# PKS_ER domain-containing protein (VAT1L), Cavia porcellus [H0VAM2]

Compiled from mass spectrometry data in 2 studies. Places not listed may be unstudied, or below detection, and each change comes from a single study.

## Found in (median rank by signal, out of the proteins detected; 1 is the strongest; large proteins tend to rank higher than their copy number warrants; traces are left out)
* cochlea — no. 370 of 1300 (1 study)
* choroid — no. 840 of 6700 (1 study)
* retina — no. 900 of 6600 (1 study)
* sclera — no. 2200 of 6100 (1 study)